Reduced (1%) versus ambient (21%) oxygen in Toxoplasma gondii tachyzoites with RNA-binding-deficient TgPRO

TgPRO is a CCCH-type zinc finger RNA-binding protein of Toxoplasma gondii, and the parasites used here carry a version of it that cannot bind RNA. They were grown in human fibroblasts for 40 h at 1% or 21% oxygen and then isolated from the host cells. Loss of TgPRO activity hurts the parasite mainly at ambient oxygen.

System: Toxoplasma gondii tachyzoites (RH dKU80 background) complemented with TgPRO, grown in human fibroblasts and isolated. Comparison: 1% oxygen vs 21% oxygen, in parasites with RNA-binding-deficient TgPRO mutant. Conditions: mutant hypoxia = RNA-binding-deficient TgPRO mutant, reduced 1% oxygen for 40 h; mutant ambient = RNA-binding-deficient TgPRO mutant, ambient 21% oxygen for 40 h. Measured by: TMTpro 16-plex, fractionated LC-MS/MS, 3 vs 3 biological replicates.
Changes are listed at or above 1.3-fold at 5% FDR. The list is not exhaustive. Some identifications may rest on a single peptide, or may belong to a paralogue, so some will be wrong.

Of 5337 proteins tested, 131 were higher and 45 lower in “mutant hypoxia” than in “mutant ambient”.

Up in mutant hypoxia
  TGGT1_295440 (Transmembrane protein) — 2.3-fold, 3/3 agree, q=0.03
  TGGT1_258690 (5-aminolevulinic acid synthase domain-containing protein) — 2.1-fold, 3/3 agree, q=0.009
  TGGT1_221400 (Uncharacterized protein) — 2.1-fold, 3/3 agree, q=0.02
  TGGT1_261400 (Transmembrane protein) — 2-fold, 3/3 agree, q=0.003
  TGGT1_230980 (myosin I) — 2-fold, 3/3 agree, q=0.004
  TGGT1_315958 (radical SAM domain-containing protein) — 2-fold, 3/3 agree, q=0.006
  TGGT1_312970 (C3H1-type domain-containing protein) — 1.9-fold, 3/3 agree, q=0.01
  TGGT1_265230 (electron transfer flavoprotein-ubiquinone oxidoreductase) — 1.9-fold, 3/3 agree, q=0.006
  TGGT1_309100 (Peroxin-3) — 1.9-fold, 3/3 agree, q=0.02
  TGGT1_231100 (Transmembrane protein) — 1.8-fold, 3/3 agree, q=0.002
  TGGT1_207140 (SAG-related sequence SRS49B) — 1.8-fold, 3/3 agree, q=0.02
  TGGT1_286470 (AGC kinase) — 1.7-fold, 3/3 agree, q=0.007
  TGGT1_278390 (Toxoplasma gondii family A protein) — 1.7-fold, 3/3 agree, q=0.009
  TGGT1_319360 (SAG-related sequence SRS17A) — 1.7-fold, 3/3 agree, q=0.009
  TGGT1_237160 (Uncharacterized protein) — 1.7-fold, 3/3 agree, q=0.01
  TGGT1_264040 (Uncharacterized protein) — 1.7-fold, 3/3 agree, q=0.002
  TGGT1_283540 (Uncharacterized protein) — 1.7-fold, 3/3 agree, q=0.03
  TGGT1_320230 (SAG-related sequence SRS15C) — 1.7-fold, 3/3 agree, q=0.006
  TGGT1_275980 (coenzyme q (ubiquinone) biosynthesis protein coq4 protein) — 1.6-fold, 3/3 agree, q=0.01
  TGGT1_320200 (SAG-related sequence SRS16A) — 1.6-fold, 3/3 agree, q=0.01
  TGGT1_359770 (SAG-related sequence protein SRS22E) — 1.6-fold, 3/3 agree, q=0.02
  TGGT1_222930 (NFACT RNA-binding domain-containing protein) — 1.6-fold, 3/3 agree, q=0.02
  TGGT1_214190 (SAG-related sequence SRS46) — 1.6-fold, 3/3 agree, q=0.01
  TGGT1_209260 (putative cytochrome c oxidase subunit) — 1.6-fold, 3/3 agree, q=0.006
  TGGT1_310710 (small ribosomal subunit Rsm22 protein) — 1.6-fold, 3/3 agree, q=0.01
  TGGT1_214320 (facilitative glucose transporter GT1) — 1.6-fold, 3/3 agree, q=0.002
  TGGT1_213940 (CHCH domain-containing protein) — 1.6-fold, 3/3 agree, q=0.01
  TGGT1_301250 (Uncharacterized protein) — 1.6-fold, 3/3 agree, q=0.01
  TGGT1_288000 (Bacterial alpha-2-macroglobulin MG10 domain-containing protein) — 1.6-fold, 3/3 agree, q=0.002
  TGGT1_408760 (toxoplasma gondii family A protein) — 1.5-fold, 3/3 agree, q=0.01
  TGGT1_278365 (Toxoplasma gondii family A protein) — 1.5-fold, 3/3 agree, q=0.003
  TGGT1_220240 (Transmembrane protein) — 1.5-fold, 3/3 agree, q=0.03
  TGGT1_264740 (Transmembrane protein) — 1.5-fold, 3/3 agree, q=0.004
  TGGT1_238950 (putative fatty acyl-CoA desaturase) — 1.5-fold, 3/3 agree, q=0.003
  TGGT1_213460 (Uncharacterized protein) — 1.5-fold, 3/3 agree, q=0.03
  TGGT1_237200 (sphingolipid delta 4 desaturase/c-4 hydroxylase protein des2 family protein) — 1.5-fold, 3/3 agree, q=0.02
  TGGT1_215280 (succinate dehydrogenase) — 1.5-fold, 3/3 agree, q=0.009
  TGGT1_309760 (Uncharacterized protein) — 1.5-fold, 3/3 agree, q=0.02
  TGGT1_237560 (iron-sulfur cluster protein ISCU) — 1.5-fold, 3/3 agree, q=0.01
  TGGT1_316255 (Uncharacterized protein) — 1.5-fold, 3/3 agree, q=0.02
  TGGT1_268176 (Uncharacterized protein) — 1.5-fold, 3/3 agree, q=0.04
  TGGT1_243790 (SAG-related sequence SRS33) — 1.5-fold, 3/3 agree, q=0.01
  TGGT1_274150 (Uncharacterized protein) — 1.5-fold, 3/3 agree, q=0.03
  TGGT1_264600 (Transmembrane protein) — 1.5-fold, 3/3 agree, q=0.03
  TGGT1_243930 (Uncharacterized protein) — 1.5-fold, 3/3 agree, q=0.02
  TGGT1_248460 (putative ubiquitin) — 1.5-fold, 3/3 agree, q=0.03
  TGGT1_257160 (Uncharacterized protein) — 1.4-fold, 3/3 agree, q=0.02
  TGGT1_245490 (microneme protein MIC8) — 1.4-fold, 3/3 agree, q=0.02
  TGGT1_297470 (putative myosin light chain 2) — 1.4-fold, 3/3 agree, q=0.03
  TGGT1_297810 (Uncharacterized protein) — 1.4-fold, 3/3 agree, q=0.006
  TGGT1_272270 (radical SAM domain-containing protein) — 1.4-fold, 3/3 agree, q=0.02
  TGGT1_216190 (Uncharacterized protein) — 1.4-fold, 3/3 agree, q=0.02
  TGGT1_215910 (Bacterial alpha-2-macroglobulin MG10 domain-containing protein) — 1.4-fold, 3/3 agree, q=0.01
  TGGT1_273120 (SAG-related sequence SRS30C) — 1.4-fold, 3/3 agree, q=0.008
  TGGT1_305920 (endonuclease III family 1 protein) — 1.4-fold, 3/3 agree, q=0.03
  TGGT1_292280 (SAG-related sequence SRS36D) — 1.4-fold, 3/3 agree, q=0.04
  TGGT1_318350 (Pumilio-family RNA binding repeat-containing protein) — 1.4-fold, 3/3 agree, q=0.03
  TGGT1_265370 (Uncharacterized protein) — 1.4-fold, 3/3 agree, q=0.01
  TGGT1_307605 (Transmembrane protein) — 1.4-fold, 3/3 agree, q=0.006
  TGGT1_221510 (Uncharacterized protein) — 1.4-fold, 3/3 agree, q=0.02
  TGGT1_206510 (toxolysin TLN4) — 1.4-fold, 3/3 agree, q=0.03
  TGGT1_242840 (membrane protein) — 1.4-fold, 3/3 agree, q=0.04
  TGGT1_200240 (microneme protein MIC17B) — 1.4-fold, 3/3 agree, q=0.03
  TGGT1_278370 (Toxoplasma gondii family A protein) — 1.4-fold, 3/3 agree, q=0.02
  TGGT1_204340 (Transmembrane protein) — 1.4-fold, 3/3 agree, q=0.02
  TGGT1_277090 (carrier superfamily protein) — 1.4-fold, 3/3 agree, q=0.02
  TGGT1_234980 (Uncharacterized protein) — 1.4-fold, 3/3 agree, q=0.02
  TGGT1_267740 (Transmembrane protein) — 1.4-fold, 3/3 agree, q=0.04
  TGGT1_276930 (Immune mapped protein 2 N-terminal domain-containing protein) — 1.4-fold, 3/3 agree, q=0.04
  TGGT1_226420 (peptidase family M3 protein) — 1.4-fold, 3/3 agree, q=0.007
  TGGT1_267130 (SAG-related sequence SRS38A) — 1.4-fold, 3/3 agree, q=0.03
  TGGT1_232090 (3-hydroxyacyl-CoA dehydrogenase, NAD binding domain-containing protein) — 1.4-fold, 3/3 agree, q=0.04
  TGGT1_311040 (Uncharacterized protein) — 1.4-fold, 3/3 agree, q=0.03
  TGGT1_216460 (Transmembrane protein) — 1.4-fold, 3/3 agree, q=0.02
  TGGT1_283780 (glucose-6-phosphate isomerase GPI) — 1.4-fold, 3/3 agree, q=0.04
  TGGT1_253370 (Transmembrane protein) — 1.4-fold, 3/3 agree, q=0.02
  TGGT1_294902 (Uncharacterized protein) — 1.4-fold, 3/3 agree, q=0.02
  TGGT1_278770 (Uncharacterized protein) — 1.4-fold, 3/3 agree, q=0.01
  TGGT1_261780 (microneme protein MIC7) — 1.4-fold, 3/3 agree, q=0.03
  TGGT1_228180 (putative cytochrome C oxidase assembly factor COX15) — 1.4-fold, 3/3 agree, q=0.03
  TGGT1_209800 (formate/nitrite transporter protein) — 1.4-fold, 3/3 agree, q=0.02
  TGGT1_208430 (putative serine proteinase inhibitor PI-2) — 1.4-fold, 3/3 agree, q=0.02
  TGGT1_233480 (SAG-related sequence SRS29C) — 1.4-fold, 3/3 agree, q=0.02
  TGGT1_212930 (NifU family domain-containing protein) — 1.4-fold, 3/3 agree, q=0.009
  TGGT1_310220 (Guanylate-binding protein) — 1.4-fold, 3/3 agree, q=0.006
  TGGT1_213280 (SAG-related sequence SRS25) — 1.4-fold, 3/3 agree, q=0.04
  TGGT1_240810 (Transporter) — 1.4-fold, 3/3 agree, q=0.03
  TGGT1_204320 (Transmembrane protein) — 1.4-fold, 3/3 agree, q=0.01
  TGGT1_225555 (Transmembrane protein) — 1.4-fold, 3/3 agree, q=0.03
  TGGT1_212300 (Transmembrane protein) — 1.4-fold, 3/3 agree, q=0.01
  TGGT1_221390 (Uncharacterized protein) — 1.4-fold, 3/3 agree, q=0.03
  TGGT1_319340 (Kelch motif protein) — 1.4-fold, 3/3 agree, q=0.05
  TGGT1_248320 (carrier superfamily protein) — 1.4-fold, 3/3 agree, q=0.03
  TGGT1_313470 (helix-hairpin-helix motif domain-containing protein) — 1.3-fold, 3/3 agree, q=0.03
  TGGT1_265360 (HotDog ACOT-type domain-containing protein) — 1.3-fold, 3/3 agree, q=0.01
  TGGT1_292120 (membrane occupation and recognition nexus protein MORN2) — 1.3-fold, 3/3 agree, q=0.005
  TGGT1_233450 (SAG-related sequence SRS29A) — 1.3-fold, 3/3 agree, q=0.03
  TGGT1_215680 (SAG-related sequence SRS18) — 1.3-fold, 3/3 agree, q=0.03
  TGGT1_211460 (Uncharacterized protein) — 1.3-fold, 3/3 agree, q=0.04
  TGGT1_251780 (heat shock protein) — 1.3-fold, 3/3 agree, q=0.01
  TGGT1_311010 (Uncharacterized protein) — 1.3-fold, 3/3 agree, q=0.03
  TGGT1_234930 (SAG-related sequence SRS43) — 1.3-fold, 3/3 agree, q=0.04
  TGGT1_236510 (GAF domain-containing protein) — 1.3-fold, 3/3 agree, q=0.009
  TGGT1_242010 (glucose inhibited division protein A subfamily protein) — 1.3-fold, 3/3 agree, q=0.03
  TGGT1_251540 (dense granule protein GRA9) — 1.3-fold, 3/3 agree, q=0.04
  TGGT1_286720 (heat shock protein HSP28) — 1.3-fold, 3/3 agree, q=0.02
  TGGT1_247770 (Transmembrane protein) — 1.3-fold, 3/3 agree, q=0.02
  TGGT1_294310 (Uncharacterized protein) — 1.3-fold, 3/3 agree, q=0.05
  TGGT1_252870 (Uncharacterized protein) — 1.3-fold, 3/3 agree, q=0.02
  TGGT1_263180 (myosin D) — 1.3-fold, 3/3 agree, q=0.03
  TGGT1_236890 (Transmembrane protein) — 1.3-fold, 3/3 agree, q=0.03
  TGGT1_232540 (FAD binding domain-containing protein) — 1.3-fold, 3/3 agree, q=0.005
  TGGT1_290460 (RAP domain-containing protein) — 1.3-fold, 3/3 agree, q=0.03
  TGGT1_306670 (NADH-ubiquinone reductase complex 1 MLRQ subunit) — 1.3-fold, 3/3 agree, q=0.01
  TGGT1_218730 (Transmembrane protein) — 1.3-fold, 3/3 agree, q=0.04
  TGGT1_304670 (leucine rich repeat-containing protein) — 1.3-fold, 3/3 agree, q=0.01
  TGGT1_227280 (dense granule protein GRA3) — 1.3-fold, 3/3 agree, q=0.03
  TGGT1_215360 (Transmembrane protein) — 1.3-fold, 3/3 agree, q=0.03
  TGGT1_247300 (Uncharacterized protein) — 1.3-fold, 3/3 agree, q=0.006
  TGGT1_273060 (putative ribosomal protein S17) — 1.3-fold, 3/3 agree, q=0.01
  TGGT1_289540 (Uncharacterized protein) — 1.3-fold, 3/3 agree, q=0.01
  TGGT1_308020 (SAG-related sequence SRS57) — 1.3-fold, 3/3 agree, q=0.02
  TGGT1_224900 (putative adenylate kinase) — 1.3-fold, 3/3 agree, q=0.03
  TGGT1_202500 (GAPM1a) — 1.3-fold, 3/3 agree, q=0.02
  TGGT1_231120 (putative ribosomal protein S11) — 1.3-fold, 3/3 agree, q=0.02
  TGGT1_242580 (iron only hydrogenase large subunit, c-terminal domain-containing protein) — 1.3-fold, 3/3 agree, q=0.02
  TGGT1_232270 (histidine acid phosphatase superfamily protein) — 1.3-fold, 3/3 agree, q=0.02
  TGGT1_239087 (Uncharacterized protein) — 1.3-fold, 3/3 agree, q=0.03
  TGGT1_262640 (Cg8 family protein) — 1.3-fold, 3/3 agree, q=0.02
  TGGT1_295690 (ubiquinone/menaquinone biosynthesis methyltransferase subfamily protein) — 1.3-fold, 3/3 agree, q=0.009
  TGGT1_260150 (tetratricopeptide repeat-containing protein) — 1.3-fold, 3/3 agree, q=0.03

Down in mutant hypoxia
  TGGT1_254060 (SAG-related sequence SRS14A) — 2-fold, 3/3 agree, q=0.008
  TGGT1_260190 (microneme protein MIC13) — 2-fold, 3/3 agree, q=0.002
  TGGT1_245570 (origin recognition complex subunit 2 protein) — 2-fold, 3/3 agree, q=0.002
  TGGT1_226890 (Uncharacterized protein) — 1.8-fold, 3/3 agree, q=0.002
  TGGT1_275640 (Transmembrane protein) — 1.8-fold, 3/3 agree, q=0.01
  TGGT1_255510 (ankyrin repeat-containing protein) — 1.7-fold, 3/3 agree, q=0.02
  TGGT1_300130 (apical membrane antigen 1 domain-containing protein) — 1.7-fold, 3/3 agree, q=0.02
  TGGT1_209090 (proteasome maturation factor ump1 protein) — 1.7-fold, 3/3 agree, q=0.02
  TGGT1_290640 (putative DNA mismatch repair protein MSH6-1) — 1.7-fold, 3/3 agree, q=0.002
  TGGT1_261000 (MutS domain V domain-containing protein) — 1.6-fold, 3/3 agree, q=0.002
  TGGT1_253790 (zinc finger (CCCH type) motif-containing protein) — 1.6-fold, 3/3 agree, q=0.03
  TGGT1_289050 (putative FIKK kinase) — 1.6-fold, 3/3 agree, q=0.008
  TGGT1_237240 (Pre-rRNA-processing protein TSR2) — 1.5-fold, 3/3 agree, q=0.03
  TGGT1_209985 (cAMP-dependent protein kinase) — 1.5-fold, 3/3 agree, q=0.02
  TGGT1_224210 (C2 NT-type domain-containing protein) — 1.5-fold, 3/3 agree, q=0.04
  TGGT1_253030 (glycosyl hydrolase, family 31 protein) — 1.5-fold, 3/3 agree, q=0.006
  TGGT1_281510 (putative ribonuclease H1 large subunit) — 1.5-fold, 3/3 agree, q=0.05
  TGGT1_257750 (homocysteine s-methyltransferase domain-containing protein) — 1.5-fold, 3/3 agree, q=0.005
  TGGT1_207820 (putative cell-cycle-associated protein kinase MAPK) — 1.5-fold, 3/3 agree, q=0.03
  TGGT1_277490 (Uncharacterized protein) — 1.5-fold, 3/3 agree, q=0.04
  TGGT1_311100 (zinc finger (CCCH type) motif-containing protein) — 1.5-fold, 3/3 agree, q=0.03
  TGGT1_235370 (Protein kinase domain-containing protein) — 1.5-fold, 3/3 agree, q=0.02
  TGGT1_234530 (Transmembrane protein) — 1.4-fold, 3/3 agree, q=0.02
  TGGT1_300010 (Transmembrane protein) — 1.4-fold, 3/3 agree, q=0.03
  TGGT1_226710 (Transmembrane protein) — 1.4-fold, 3/3 agree, q=0.02
  TGGT1_275470 (dense granule protein GRA15) — 1.4-fold, 3/3 agree, q=0.02
  TGGT1_217410 (Transmembrane protein) — 1.4-fold, 3/3 agree, q=0.03
  TGGT1_248960 (methyltransferase domain-containing protein) — 1.4-fold, 3/3 agree, q=0.02
  TGGT1_256880 (protein kinase domain-containing protein) — 1.4-fold, 3/3 agree, q=0.03
  TGGT1_410610 (Protein kinase domain-containing protein) — 1.4-fold, 3/3 agree, q=0.01
  TGGT1_223420 (DnaJ domain-containing protein) — 1.4-fold, 3/3 agree, q=0.02
  TGGT1_212240 (putative beta-1 tubulin) — 1.4-fold, 3/3 agree, q=0.03
  TGGT1_300040 (ubiquitin-conjugating enzyme subfamily protein) — 1.3-fold, 3/3 agree, q=0.02
  TGGT1_211610 (Uncharacterized protein) — 1.3-fold, 3/3 agree, q=0.04
  TGGT1_261670 (ribonuclease H1/H2 small subunit protein) — 1.3-fold, 3/3 agree, q=0.05
  TGGT1_232220 (SWIB/MDM2 domain-containing protein) — 1.3-fold, 3/3 agree, q=0.03
  TGGT1_208580 (putative DNA ligase 1) — 1.3-fold, 3/3 agree, q=0.02
  TGGT1_313150 (DUF89/Fructose bisphosphatase) — 1.3-fold, 3/3 agree, q=0.007
  TGGT1_289980 (HAD hydrolase, family IIA protein) — 1.3-fold, 3/3 agree, q=0.04
  TGGT1_281490 (putative glutamine amidotransferase subunit pdxt) — 1.3-fold, 3/3 agree, q=0.009
  TGGT1_261620 (Uncharacterized protein) — 1.3-fold, 3/3 agree, q=0.02
  TGGT1_288380 (heat shock protein HSP90) — 1.3-fold, 3/3 agree, q=0.006
  TGGT1_208510 (Uncharacterized protein) — 1.3-fold, 3/3 agree, q=0.02
  TGGT1_269630 (SUZ domain-containing protein) — 1.3-fold, 3/3 agree, q=0.02
  TGGT1_234280 (AMP deaminase) — 1.3-fold, 3/3 agree, q=0.006

Low oxygen raises several mitochondrial proteins, including electron transfer flavoprotein-ubiquinone oxidoreductase, the ubiquinone biosynthesis protein COQ4 and a cytochrome c oxidase subunit, along with the glucose transporter GT1 and a heme-synthesis (ALAS-domain) protein. Decreases include ORC2, MSH6 and other replication-associated proteins, as well as the microneme protein MIC13.